# cutI Copper-binding protein CutI, Bacillus subtilis

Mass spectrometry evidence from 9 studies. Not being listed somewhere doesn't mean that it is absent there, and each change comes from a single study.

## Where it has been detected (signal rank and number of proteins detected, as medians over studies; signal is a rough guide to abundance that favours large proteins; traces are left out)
  spores: rank 400 of 1300 (1 study)
  cultured cells: rank 590 of 1700 (6 studies, 260 to 1100)
  pellicle biofilm: rank 930 of 2500 (1 study)
  spores and germinating cells: rank 1000 of 1500 (1 study)

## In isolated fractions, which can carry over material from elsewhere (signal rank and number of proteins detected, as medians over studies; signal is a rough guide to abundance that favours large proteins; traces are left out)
  cultured cells, soluble fraction: rank 500 of 1700 (1 study)

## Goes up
  pellicle biofilm of Bacillus subtilis NCIB 3610; 20 h vs 8 h of biofilm growth: 2.3x (n=3)
  pellicle biofilm of Bacillus subtilis NCIB 3610; 32 h vs 8 h of biofilm growth: 7.6x (n=3)

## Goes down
  Bacillus subtilis PY79 wild-type cells; 3% ethanol (60 min) vs untreated: 1.9x (n=3)
  Bacillus subtilis PY79 cells with clean deletion of rsbRA-rsbS and all other stressosome components; 3% ethanol (60 min) vs untreated, in stressosome deletion strain: 1.8x (n=3)
  Bacillus subtilis PY79 cells with stop codons in rsbRA and rsbS and deletion of other stressosome components; 3% ethanol (60 min) vs untreated, in rsbRA/rsbS stop-codon strain: 2.1x (n=3)